Protein content of human abdominal aortic aneurysm mural thrombus (1 to 578 of 1735)

Intraluminal mural thrombus forms inside most large abdominal aortic aneurysms. It is a layered clot of fibrin, red cells, platelets and neutrophils. Thrombus was collected during open surgical repair and frozen immediately.

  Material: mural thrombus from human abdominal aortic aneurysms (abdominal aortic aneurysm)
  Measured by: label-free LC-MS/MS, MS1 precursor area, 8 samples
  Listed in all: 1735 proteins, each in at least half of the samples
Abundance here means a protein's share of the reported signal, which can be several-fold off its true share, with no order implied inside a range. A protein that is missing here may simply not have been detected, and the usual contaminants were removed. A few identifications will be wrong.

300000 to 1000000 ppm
  HBB – Hemoglobin subunit beta

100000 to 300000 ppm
  ALB – Albumin
  HBA1 – Hemoglobin subunit alpha

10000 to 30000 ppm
  AHNAK – Neuroblast differentiation-associated protein AHNAK
  APOA1 – Apolipoprotein A-I
  IGHG1 – Immunoglobulin heavy constant gamma 1
  SERPINA1 – Alpha-1-antitrypsin

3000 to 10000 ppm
  A2M – Alpha-2-macroglobulin
  APOB – Apolipoprotein B-100
  C3 – Complement C3
  CA1 – Carbonic anhydrase 1
  FGA – Fibrinogen alpha chain
  FGB – Fibrinogen beta chain
  FGG – Fibrinogen gamma chain
  HBD – Hemoglobin subunit delta
  HP – Haptoglobin
  IGHA1 – Immunoglobulin heavy constant alpha 1
  IGKC – Immunoglobulin kappa constant
  IGLC2 – Ig lambda-2 chain C regions
  TF – Serotransferrin

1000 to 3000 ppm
  ACTA2 – Actin, aortic smooth muscle
  ACTB – Actin, cytoplasmic 1
  APOA2 – Apolipoprotein A-II
  APOA4 – Apolipoprotein A-IV
  APOE – Apolipoprotein E
  C4A – Complement C4-A
  CP – Ceruloplasmin
  FLNA – Filamin-A
  HPX – Hemopexin
  IGHG3 – Immunoglobulin heavy constant gamma 3
  IGHM – Immunoglobulin heavy constant mu
  IGLL5 – Immunoglobulin lambda-like polypeptide 5
  ITIH4 – 35 kDa inter-alpha-trypsin inhibitor heavy chain H4
  MYH9 – Myosin-9
  ORM1 – Alpha-1-acid glycoprotein 1
  PRDX2 – Peroxiredoxin-2
  S100A8 – Protein S100-A8
  S100A9 – Protein S100-A9
  SERPINA3 – Alpha-1-antichymotrypsin

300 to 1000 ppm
  A1BG – Alpha-1B-glycoprotein
  AHSG – Alpha-2-HS-glycoprotein
  ANK1 – Ankyrin-1
  APCS – Serum amyloid P-component
  APOC3 – Apolipoprotein C-III
  APOC4-APOC2 – Protein APOC4-APOC2
  APOD – Apolipoprotein D
  BLVRB – Flavin reductase (NADPH)
  C4BPA – C4b-binding protein alpha chain
  C5 – Complement C5
  CA2 – Carbonic anhydrase 2
  CAT – Catalase
  CFB – Complement factor B
  CFH – Complement factor H
  CLU – Clusterin
  F2 – Prothrombin
  FN1 – Fibronectin
  GAPDH – Glyceraldehyde-3-phosphate dehydrogenase
  GC – Vitamin D-binding protein
  GSN – Gelsolin
  IGHG2 – Immunoglobulin heavy constant gamma 2
  IGKV3-20 – Immunoglobulin kappa variable 3-20
  IGLV3-21 – Immunoglobulin lambda variable 3-21
  ITGA2B – Integrin alpha-IIb
  ITGB3 – Integrin beta-3
  ITIH1 – Inter-alpha-trypsin inhibitor heavy chain H1
  ITIH2 – Inter-alpha-trypsin inhibitor heavy chain H2
  LTF – Lactotransferrin
  MPO – Myeloperoxidase
  PLG – Plasminogen
  SERPINC1 – Antithrombin-III
  SERPIND1 – Heparin cofactor 2
  SERPING1 – Plasma protease C1 inhibitor
  SLC4A1 – Band 3 anion transport protein
  SPTA1 – Spectrin alpha chain, erythrocytic 1
  SPTB – Spectrin beta chain, erythrocytic
  THBS1 – Thrombospondin-1
  TLN1 – Talin-1
  TTR – Transthyretin
  VCL – Vinculin
  VIM – Vimentin
  VTN – Vitronectin

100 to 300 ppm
  ACTN1 – Alpha-actinin-1
  ACTN4 – Alpha-actinin-4
  AFM – Afamin
  AGT – Angiotensinogen
  ALDOA – Fructose-bisphosphate aldolase A
  AMBP – Protein AMBP
  ANXA1 – Annexin A1
  APOC1 – Apolipoprotein C-I
  APOH – Beta-2-glycoprotein 1
  APOL1 – Apolipoprotein L1
  AZGP1 – Zinc-alpha-2-glycoprotein
  C1S – Complement C1s subcomponent
  C4B – Complement C4-B
  C8A – Complement component C8 alpha chain
  C8B – Complement component C8 beta chain
  C9 – Complement component C9
  CAP1 – Adenylyl cyclase-associated protein 1
  CFHR1 – Complement factor H-related protein 1
  CFL1 – Cofilin-1
  CTSD – Cathepsin D
  ENO1 – Alpha-enolase
  EPB42 – Protein 4.2
  F13A1 – Coagulation factor XIII A chain
  FBLN1 – Fibulin-1
  FERMT3 – Fermitin family homolog 3
  FTL – Ferritin light chain
  HIST2H2BF – Histone H2B
  HRG – Histidine-rich glycoprotein
  HSP90AA1 – Heat shock protein HSP 90-alpha
  HSPA8 – Heat shock cognate 71 kDa protein
  IGHV3-23 – Immunoglobulin heavy variable 3-23
  IGHV3-7 – Immunoglobulin heavy variable 3-7
  IGKV1-5 – Immunoglobulin kappa variable 1-5
  IGKV2D-28 – Immunoglobulin kappa variable 2D-28
  JCHAIN – Immunoglobulin J chain
  LCP1 – Plastin-2
  LDHA – L-lactate dehydrogenase A chain
  LDHB – L-lactate dehydrogenase B chain
  LMNA – Prelamin-A/C
  LRG1 – Leucine-rich alpha-2-glycoprotein
  LYZ – Lysozyme C
  MCAM – Cell surface glycoprotein MUC18
  MSN – Moesin
  MYH10 – Myosin-10
  MYH11 – Myosin-11
  ORM2 – Alpha-1-acid glycoprotein 2
  PF4V1 – Platelet factor 4 variant
  PFN1 – Profilin-1
  PGK1 – Phosphoglycerate kinase 1
  PKM – Pyruvate kinase PKM
  PON1 – Serum paraoxonase/arylesterase 1
  PPBP – Platelet basic protein
  PPIA – Peptidyl-prolyl cis-trans isomerase A
  PPP2R1A – Serine/threonine-protein phosphatase 2A 65 kDa regulatory subunit A alpha isoform
  PRDX6 – Peroxiredoxin-6
  PRKAR2A – cAMP-dependent protein kinase type II-alpha regulatory subunit
  PSMA3 – Proteasome subunit alpha type-3
  RAP1B – Ras-related protein Rap-1b
  S100A6 – Protein S100-A6
  SAA4 – Serum amyloid A-4 protein
  SERPINF1 – Pigment epithelium-derived factor
  SERPINF2 – Alpha-2-antiplasmin
  STOM – Stomatin
  TPI1 – Triosephosphate isomerase
  TUBA1A – Tubulin alpha-1A chain
  YWHAE – 14-3-3 protein epsilon
  YWHAZ – 14-3-3 protein zeta/delta

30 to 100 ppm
  ACLY – ATP-citrate synthase
  ACTR3 – Actin-related protein 3
  AK1 – Adenylate kinase isoenzyme 1
  ALAD – Delta-aminolevulinic acid dehydratase
  ALDH1A1 – Aldehyde dehydrogenase 1A1
  ANXA2 – Annexin A2
  ANXA3 – Annexin A3
  ANXA4 – Annexin A4
  ANXA5 – Annexin A5
  APOM – Apolipoprotein M
  ARF3 – ADP-ribosylation factor 3
  ARHGDIB – Rho GDP-dissociation inhibitor 2
  ARPC1B – Actin-related protein 2/3 complex subunit 1B
  ATP5F1B – ATP synthase F(1) complex subunit beta, mitochondrial
  B2M – Beta-2-microglobulin form pI 5.3
  BPGM – Bisphosphoglycerate mutase
  C1QB – Complement C1q subcomponent subunit B
  C1QC – Complement C1q subcomponent subunit C
  C1R – Complement C1r subcomponent
  C6 – Complement component C6
  C7 – Complement component C7
  C8G – Complement component C8 gamma chain
  CALM2 – Calmodulin
  CALR – Calreticulin
  CAND1 – Cullin-associated NEDD8-dissociated protein 1
  CANX – Calnexin
  CAPZA1 – F-actin-capping protein subunit alpha-1
  CD36 – Platelet glycoprotein 4
  CD9 – CD9 antigen
  CFI – Complement factor I light chain
  CLIC1 – Chloride intracellular channel protein 1
  CLTC – Clathrin heavy chain 1
  COL14A1 – Collagen alpha-1(XIV) chain
  CORO1A – Coronin-1A
  CPN2 – Carboxypeptidase N subunit 2
  CRP – C-reactive protein
  CRYZ – Quinone oxidoreductase
  CTSB – Cathepsin B
  CYFIP1 – Cytoplasmic FMR1-interacting protein 1
  DDOST – Dolichyl-diphosphooligosaccharide--protein glycosyltransferase 48 kDa subunit
  DPYSL3 – Dihydropyrimidinase-related protein 3
  DYNC1H1 – Cytoplasmic dynein 1 heavy chain 1
  EEF1A1 – Elongation factor 1-alpha 1
  EHD2 – EH domain-containing protein 2
  EHD4 – EH domain-containing protein 4
  EIF5A – Eukaryotic translation initiation factor 5A-1
  EPB41 – Protein 4.1
  F13B – Coagulation factor XIII B chain
  FHL2 – Four and a half LIM domains protein 2
  FLNC – Filamin-C
  FTH1 – Ferritin heavy chain
  GDI2 – Rab GDP dissociation inhibitor beta
  GNAI2 – Guanine nucleotide-binding protein G(i) subunit alpha-2
  GP1BB – Platelet glycoprotein Ib beta chain
  GPI – Glucose-6-phosphate isomerase
  GPLD1 – Phosphatidylinositol-glycan-specific phospholipase D
  GPX3 – Glutathione peroxidase 3
  GSTO1 – Glutathione S-transferase omega-1
  GSTP1 – Glutathione S-transferase P
  H1-3 – Histone H1.3
  H2AZ1 – Histone H2A.Z
  H4C1 – Histone H4
  HNRNPA2B1 – Heterogeneous nuclear ribonucleoproteins A2/B1
  HPR – Haptoglobin-related protein
  HSP90B1 – Endoplasmin
  HSPA1A – Heat shock 70 kDa protein 1A/1B
  HSPA5 – Endoplasmic reticulum chaperone BiP
  HSPD1 – 60 kDa heat shock protein, mitochondrial
  IGFALS – Insulin-like growth factor-binding protein complex acid labile subunit
  IGHD – Immunoglobulin heavy constant delta
  IGHG4 – Immunoglobulin heavy constant gamma 4
  IGHV1-2 – Immunoglobulin heavy variable 1-2
  IGHV2-70 – Immunoglobulin heavy variable 2-70
  IGHV4-34 – Immunoglobulin heavy variable 4-34
  IGKV1D-33 – Immunoglobulin kappa variable 1D-33
  IGKV4-1 – Immunoglobulin kappa variable 4-1
  IGLV7-43 – Immunoglobulin lambda variable 7-43
  ILK – Scaffold protein ILK
  ITGB1 – Integrin beta-1
  ITIH3 – Inter-alpha-trypsin inhibitor heavy chain H3
  KLKB1 – Plasma kallikrein heavy chain
  LBP – Lipopolysaccharide-binding protein
  LGALS3BP – Galectin-3-binding protein
  LUM – Lumican
  MDH1 – Malate dehydrogenase, cytoplasmic
  MMP9 – Matrix metalloproteinase-9
  MYL9 – Myosin regulatory light polypeptide 9
  NME1-NME2 – Nucleoside diphosphate kinase
  P4HB – Protein disulfide-isomerase
  PARK7 – Parkinson disease protein 7
  PCMT1 – Protein-L-isoaspartate(D-aspartate) O-methyltransferase
  PDIA3 – Protein disulfide-isomerase A3
  PGD – 6-phosphogluconate dehydrogenase, decarboxylating
  PLEK – Pleckstrin
  PLIN3 – Perilipin-3
  PLTP – Phospholipid transfer protein
  PNP – Purine nucleoside phosphorylase
  PPIB – Peptidyl-prolyl cis-trans isomerase B
  PRDX1 – Peroxiredoxin-1
  PROS1 – Vitamin K-dependent protein S
  PSMA7 – Proteasome subunit alpha type-7
  RAB11B – Ras-related protein Rab-11B
  RAB1A – Ras-related protein Rab-1A
  RAN – GTP-binding nuclear protein Ran
  RBP4 – Retinol-binding protein 4
  RPL27A – Large ribosomal subunit protein uL15
  RPS27A – Ubiquitin-ribosomal protein eS31 fusion protein
  S100A11 – Protein S100-A11
  S100A12 – Protein S100-A12
  S100A4 – Protein S100-A4
  SELENBP1 – Methanethiol oxidase
  SERPINA4 – Kallistatin
  SERPINA6 – Corticosteroid-binding globulin
  SERPINA7 – Thyroxine-binding globulin
  SLC2A1 – Solute carrier family 2, facilitated glucose transporter member 1
  SLC2A3 – Solute carrier family 2, facilitated glucose transporter member 3
  SNCA – Alpha-synuclein
  SOD1 – Superoxide dismutase [Cu-Zn]
  SOD2 – Superoxide dismutase [Mn], mitochondrial
  ST13 – Hsc70-interacting protein
  STIP1 – Stress-induced-phosphoprotein 1
  TAGLN2 – Transgelin-2
  TALDO1 – Transaldolase
  TGFBI – Transforming growth factor-beta-induced protein ig-h3
  TKT – Transketolase
  TPM4 – Tropomyosin alpha-4 chain
  TXN – Thioredoxin
  UBA1 – Ubiquitin-like modifier-activating enzyme 1
  UTRN – Utrophin
  VCP – Transitional endoplasmic reticulum ATPase
  WDR1 – WD repeat-containing protein 1
  YWHAB – 14-3-3 protein beta/alpha
  YWHAH – 14-3-3 protein eta

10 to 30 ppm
  ACP1 – Low molecular weight phosphotyrosine protein phosphatase
  ACTR2 – Actin-related protein 2
  ADD1 – Alpha-adducin
  ADSL – Adenylosuccinate lyase
  AEBP1 – Adipocyte enhancer-binding protein 1
  AHCY – Adenosylhomocysteinase
  AHSP – Alpha-hemoglobin-stabilizing protein
  ALDH2 – Aldehyde dehydrogenase, mitochondrial
  ANPEP – Aminopeptidase N
  ANXA11 – Annexin A11
  ANXA7 – Annexin A7
  AP1B1 – AP-1 complex subunit beta-1
  APEH – Acylamino-acid-releasing enzyme
  APMAP – Adipocyte plasma membrane-associated protein
  ARHGAP1 – Rho GTPase-activating protein 1
  ARHGDIA – Rho GDP-dissociation inhibitor 1
  ARPC2 – Actin-related protein 2/3 complex subunit 2
  ATP5F1A – ATP synthase F(1) complex subunit alpha, mitochondrial
  ATP5F1C – ATP synthase F(1) complex subunit gamma, mitochondrial
  AZU1 – Azurocidin
  BCAP31 – B-cell receptor-associated protein 31
  C1QA – Complement C1q subcomponent subunit A
  C2 – Complement C2
  CA3 – Carbonic anhydrase 3
  CAMP – Cathelicidin antimicrobial peptide
  CAPG – Macrophage-capping protein
  CAPN1 – Calpain-1 catalytic subunit
  CAPNS1 – Calpain small subunit 1
  CAPZB – Capping protein (Actin filament) muscle Z-line, beta, isoform CRA_d
  CARHSP1 – Calcium-regulated heat-stable protein 1
  CAST – Calpastatin
  CAV1 – Caveolin-1
  CAVIN2 – Caveolae-associated protein 2
  CCT2 – T-complex protein 1 subunit beta
  CCT3 – T-complex protein 1 subunit gamma
  CCT4 – T-complex protein 1 subunit delta
  CCT5 – T-complex protein 1 subunit epsilon
  CCT6A – T-complex protein 1 subunit zeta
  CCT8 – T-complex protein 1 subunit theta
  CD14 – Monocyte differentiation antigen CD14
  CD47 – Leukocyte surface antigen CD47
  CDC42 – Cell division control protein 42 homolog
  CFD – Complement factor D
  CFHR3 – Complement factor H-related protein 3
  CKAP4 – Cytoskeleton-associated protein 4
  CKB – Creatine kinase B-type
  CLC – Galectin-10
  CLEC3B – Tetranectin
  COMP – Cartilage oligomeric matrix protein
  COPA – Coatomer subunit alpha
  CORO1C – Coronin-1C
  COTL1 – Coactosin-like protein
  CPB2 – Carboxypeptidase B2
  CPN1 – Carboxypeptidase N catalytic chain
  CSTB – Cystatin-B
  CTNNA1 – Catenin alpha-1
  CTSG – Cathepsin G
  CTTN – Src substrate cortactin
  CYB5R3 – NADH-cytochrome b5 reductase 3
  DDAH1 – N(G),N(G)-dimethylarginine dimethylaminohydrolase 1
  DDT – D-dopachrome decarboxylase
  DHRS7 – Dehydrogenase/reductase SDR family member 7
  DPYSL2 – Dihydropyrimidinase-related protein 2
  ECH1 – Delta(3,5)-Delta(2,4)-dienoyl-CoA isomerase, mitochondrial
  ECM1 – Extracellular matrix protein 1
  EFEMP1 – EGF-containing fibulin-like extracellular matrix protein 1
  EPX – Eosinophil peroxidase
  ESD – S-formylglutathione hydrolase
  EZR – Ezrin
  F12 – Coagulation factor XII
  F5 – Coagulation factor V
  FABP4 – Fatty acid-binding protein, adipocyte
  FABP5 – Fatty acid-binding protein 5
  FBLN5 – Fibulin-5
  FCN3 – Ficolin-3
  FLOT1 – Flotillin-1
  FLOT2 – Flotillin-2
  G6PD – Glucose-6-phosphate 1-dehydrogenase
  GANAB – Neutral alpha-glucosidase AB
  GCLC – Glutamate--cysteine ligase catalytic subunit
  GLO1 – Lactoylglutathione lyase
  GNB1 – Guanine nucleotide-binding protein G(I)/G(S)/G(T) subunit beta-1
  GP9 – Platelet glycoprotein IX
  GPNMB – Transmembrane glycoprotein NMB
  GPX1 – Glutathione peroxidase 1
  H1-0 – Histone H1.0
  H1-5 – Histone H1.5
  HAGH – Hydroxyacylglutathione hydrolase, mitochondrial
  HDGFL3 – Hepatoma-derived growth factor-related protein 3
  HINT1 – Adenosine 5'-monophosphoramidase HINT1
  HLA-A – HLA class I histocompatibility antigen, A alpha chain
  HMCN1 – Hemicentin-1
  HMGB1 – High mobility group protein B1
  HNRNPDL – Heterogeneous nuclear ribonucleoprotein D-like
  HPRT1 – Hypoxanthine-guanine phosphoribosyltransferase
  HSP90AB1 – Heat shock protein HSP 90-beta
  HSPA4 – Heat shock 70 kDa protein 4
  HSPB1 – Heat shock protein beta-1
  IDH1 – Isocitrate dehydrogenase [NADP] cytoplasmic
  IDH2 – Isocitrate dehydrogenase [NADP], mitochondrial
  IGHV3-48 – Immunoglobulin heavy variable 3-48
  IGKV1D-12 – Immunoglobulin kappa variable 1D-12
  IGLV3-19 – Immunoglobulin lambda variable 3-19
  IQGAP1 – Ras GTPase-activating-like protein IQGAP1
  ITGA6 – Integrin alpha-6
  ITGAM – Integrin alpha-M
  ITGB2 – Integrin beta-2
  KPNB1 – Importin subunit beta-1
  LAMA5 – Laminin subunit alpha-5
  LAMP1 – Lysosome-associated membrane glycoprotein 1
  LCN2 – Neutrophil gelatinase-associated lipocalin
  LGALS1 – Galectin-1
  LGALS3 – Galectin-3
  LIMS1 – LIM and senescent cell antigen-like-containing domain protein 1
  LMCD1 – LIM and cysteine-rich domains protein 1
  LMNB1 – Lamin-B1
  LPA – Apolipoprotein(a)
  LTA4H – Leukotriene A-4 hydrolase
  MDH2 – Malate dehydrogenase, mitochondrial
  MIF – Macrophage migration inhibitory factor
  MMP12 – Macrophage metalloelastase
  MMRN1 – Multimerin-1
  MNDA – Myeloid cell nuclear differentiation antigen
  MPP1 – 55 kDa erythrocyte membrane protein
  MTPN – Myotrophin
  MYL12A – Myosin regulatory light chain 12A
  NAP1L1 – Nucleosome assembly protein 1-like 1
  NAPA – Alpha-soluble NSF attachment protein
  NCL – Nucleolin
  NEFL – Neurofilament light polypeptide
  NUTF2 – Nuclear transport factor 2
  OLA1 – Obg-like ATPase 1
  OMD – Osteomodulin
  PARVA – Alpha-parvin
  PARVB – Beta-parvin
  PCOLCE – Procollagen C-endopeptidase enhancer 1
  PDIA4 – Protein disulfide-isomerase A4
  PDIA6 – Protein disulfide-isomerase A6
  PEBP1 – Phosphatidylethanolamine-binding protein 1
  PGAM1 – Phosphoglycerate mutase 1
  PGM1 – Phosphoglucomutase-1
  PGM5 – Phosphoglucomutase-like protein 5
  PLEC – Plectin
  PLS3 – Plastin-3
  PPM1F – Protein phosphatase 1F
  PPP2R2A – Serine/threonine-protein phosphatase 2A 55 kDa regulatory subunit B alpha isoform
  PRDX3 – Thioredoxin-dependent peroxide reductase, mitochondrial
  PRDX5 – Peroxiredoxin-5, mitochondrial
  PRKAR1A – cAMP-dependent protein kinase type I-alpha regulatory subunit
  PRTN3 – Myeloblastin
  PSMA1 – Proteasome subunit alpha type-1
  PSMA4 – Proteasome subunit alpha type-4
  PSMA5 – Proteasome subunit alpha type-5
  PSMA6 – Proteasome subunit alpha type
  PSMC3 – 26S proteasome regulatory subunit 6A
  PSMD11 – 26S proteasome non-ATPase regulatory subunit 11
  PSME1 – Proteasome activator complex subunit 1
  PTPA – Serine/threonine-protein phosphatase 2A activator
  PYGB – Glycogen phosphorylase, brain form
  PYGL – Glycogen phosphorylase, liver form
  RAB10 – Ras-related protein Rab-10
  RAB14 – Ras-related protein Rab-14
  RAB27B – Ras-related protein Rab-27B
  RAB5C – Ras-related protein Rab-5C
  RAB7A – Ras-related protein Rab-7a
  RAC1 – Ras-related C3 botulinum toxin substrate 1
  RAP2C – Ras-related protein Rap-2c
  RBBP4 – Histone-binding protein RBBP4
  RBMX – RNA-binding motif protein, X chromosome
  RHOA – Transforming protein RhoA
  RNH1 – Ribonuclease inhibitor
  ROCK1 – Rho-associated protein kinase 1
  RSU1 – Ras suppressor protein 1
  RTN4 – Reticulon-4
  SAA1 – Serum amyloid A-1 protein
  SELENOP – Selenoprotein P
  SERPINB1 – Leukocyte elastase inhibitor
  SH3BGRL – Adapter SH3BGRL
  SH3BGRL3 – SH3 domain-binding glutamic acid-rich-like protein 3
  SND1 – Staphylococcal nuclease domain-containing protein 1
  SPTAN1 – Spectrin alpha chain, non-erythrocytic 1
  SPTBN1 – Spectrin beta chain, non-erythrocytic 1
  SRI – Sorcin
  TBCB – Tubulin-folding cofactor B
  THBS2 – Thrombospondin-2
  TIMP1 – Metalloproteinase inhibitor 1
  TNKS1BP1 – 182 kDa tankyrase-1-binding protein
  TPM3 – Tropomyosin alpha-3 chain
  TUBA4A – Tubulin alpha-4A chain
  TUBB – Tubulin beta chain
  TUBB1 – Tubulin beta-1 chain
  UBE2V1 – Ubiquitin conjugating enzyme E2 V1
  UGDH – UDP-glucose 6-dehydrogenase
  UQCRC1 – Cytochrome b-c1 complex subunit 1, mitochondrial
  USP14 – Ubiquitin carboxyl-terminal hydrolase 14
  VASP – Vasodilator-stimulated phosphoprotein
  VCAN – Versican core protein
  VDAC1 – Non-selective voltage-gated ion channel VDAC1
  VWF – von Willebrand factor
  YWHAG – 14-3-3 protein gamma

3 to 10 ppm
  AARS1 – Alanine--tRNA ligase, cytoplasmic
  ADD2 – Beta-adducin
  ADH5 – Alcohol dehydrogenase class-3
  ADIPOQ – Adiponectin
  ARL8A – ADP-ribosylation factor-like protein 8A
  ARPC4 – Actin-related protein 2/3 complex subunit 4
  ARPC5 – Actin-related protein 2/3 complex subunit 5
  ASAH1 – Acid ceramidase
  ATIC – Bifunctional purine biosynthesis protein ATIC
  ATP6V1A – V-type proton ATPase catalytic subunit A
  ATRN – Attractin
  BASP1 – Brain acid soluble protein 1
  BIN2 – Bridging integrator 2
  BLVRA – Biliverdin reductase A
  BPI – Bactericidal permeability-increasing protein
  CALU – Calumenin
  CAPZA2 – F-actin-capping protein subunit alpha-2
  CMPK1 – UMP-CMP kinase
  CNDP2 – Cytosolic non-specific dipeptidase
  CNN2 – Calponin-2
  COL6A3 – Collagen alpha-3(VI) chain
  COPG1 – Coatomer subunit gamma-1
  CPNE3 – Copine-3
  CPXM2 – Inactive carboxypeptidase-like protein X2
  CTSZ – Cathepsin Z
  DCTN2 – Dynactin subunit 2
  DDI2 – Protein DDI1 homolog 2
  DMTN – Dematin
  DSTN – Destrin
  EEF1G – Elongation factor 1-gamma
  EEF2 – Elongation factor 2
  EFEMP2 – EGF-containing fibulin-like extracellular matrix protein 2
  EHD1 – EH domain-containing protein 1
  ERP29 – Endoplasmic reticulum resident protein 29
  FH – Fumarate hydratase, mitochondrial
  FKBP4 – Peptidyl-prolyl cis-trans isomerase FKBP4
  FN3K – Fructosamine-3-kinase
  GBA1 – Lysosomal acid glucosylceramidase
  GLOD4 – Glyoxalase domain-containing protein 4
  GP1BA – Platelet glycoprotein Ib alpha chain
  GPD1 – Glycerol-3-phosphate dehydrogenase [NAD(+)], cytoplasmic
  GSR – Glutathione reductase, mitochondrial
  GYPA – Glycophorin-A
  HABP2 – Factor VII-activating protease
  HADHA – Trifunctional enzyme subunit alpha, mitochondrial
  HMGB2 – High mobility group protein B2
  HNRNPK – Heterogeneous nuclear ribonucleoprotein K
  HNRNPM – Heterogeneous nuclear ribonucleoprotein M
  HSPA9 – Stress-70 protein, mitochondrial
  HSPG2 – Basement membrane-specific heparan sulfate proteoglycan core protein
  IAH1 – Isoamyl acetate-hydrolyzing esterase 1 homolog
  LAP3 – Cytosol aminopeptidase
  LMNB2 – Lamin B2, isoform CRA_a
  MAP1B – Microtubule-associated protein 1B
  MMP1 – Interstitial collagenase
  NAMPT – Nicotinamide phosphoribosyltransferase
  NPEPPS – Puromycin-sensitive aminopeptidase
  NT5E – 5'-nucleotidase
  NUP210L – Nuclear pore membrane glycoprotein 210-like
  OXSR1 – Serine/threonine-protein kinase OSR1
  PA2G4 – Proliferation-associated protein 2G4
  PCBP1 – Poly(rC)-binding protein 1
  PDCD6IP – Programmed cell death 6-interacting protein
  PECAM1 – Platelet endothelial cell adhesion molecule
  PRDX4 – Peroxiredoxin-4
  PRKAA1 – 5'-AMP-activated protein kinase catalytic subunit alpha-1
  PRPS1 – Ribose-phosphate pyrophosphokinase 1
  PSMA2 – Proteasome subunit alpha type-2
  PSMB1 – Proteasome subunit beta type-1
  PSMB6 – Proteasome subunit beta type-6
  PSMB7 – Proteasome subunit beta type-7
  PSMD2 – 26S proteasome non-ATPase regulatory subunit 2
  PSME2 – Proteasome activator complex subunit 2
  PZP – Pregnancy zone protein
  QSOX1 – Sulfhydryl oxidase 1
  RAC2 – Ras-related C3 botulinum toxin substrate 2
  RACK1 – Small ribosomal subunit protein RACK1
  RPN1 – Dolichyl-diphosphooligosaccharide--protein glycosyltransferase subunit 1
  SAMHD1 – Deoxynucleoside triphosphate triphosphohydrolase SAMHD1
  SEPTIN9 – Septin-9
  SERPINE1 – Plasminogen activator inhibitor 1
  SERPINE2 – Glia-derived nexin
  SHBG – Sex hormone-binding globulin
  SLC25A4 – ADP/ATP translocase 1
  TBXAS1 – Thromboxane-A synthase
  TGM2 – Protein-glutamine gamma-glutamyltransferase 2
  TNC – Tenascin
  TNS1 – Tensin-1
  TYMP – Thymidine phosphorylase
  UBE2N – Ubiquitin-conjugating enzyme E2 N
  UGP2 – UTP--glucose-1-phosphate uridylyltransferase
  USP5 – Ubiquitin carboxyl-terminal hydrolase 5
  VAT1L – Synaptic vesicle membrane protein VAT-1 homolog-like
  VDAC2 – Non-selective voltage-gated ion channel VDAC2
  VSIG4 – V-set and immunoglobulin domain-containing protein 4
  WARS1 – Tryptophan--tRNA ligase, cytoplasmic
  YWHAQ – 14-3-3 protein theta

Haemoglobin and albumin make up most of the signal, with immunoglobulins, complement, fibrinogen chains, erythrocyte spectrins and carbonic anhydrase 1 also present. The neutrophil proteins S100A8 and S100A9 reflect the leukocytes trapped in the clot. Smooth muscle actin and filamin-A at low levels may come from adherent wall tissue.